## TG 16:0_30:3

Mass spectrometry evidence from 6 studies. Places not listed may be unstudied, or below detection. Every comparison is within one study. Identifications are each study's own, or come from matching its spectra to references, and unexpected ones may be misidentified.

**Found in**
  blood plasma (Homo sapiens); 3 studies
  blood serum (Homo sapiens); 1 study
  liver (Mus musculus); 1 study

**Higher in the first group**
  TLR4 ligand (48 h) vs no ligand, both preloaded with acetylated LDL — bone marrow-derived macrophages from male C57BL/6J mice — quantified only in TLR4 + AcLDL (n=4)
  TLR7 ligand (48 h) vs no ligand, both preloaded with acetylated LDL — bone marrow-derived macrophages from male C57BL/6J mice — quantified only in TLR7 + AcLDL (n=4)

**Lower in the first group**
  chronic 10% CCl4 vs olive oil control — liver of adult male mice — 5.3× (n=6)
  acute 5% CCl4 vs olive oil control — liver of adult male mice — 1.8× (n=6)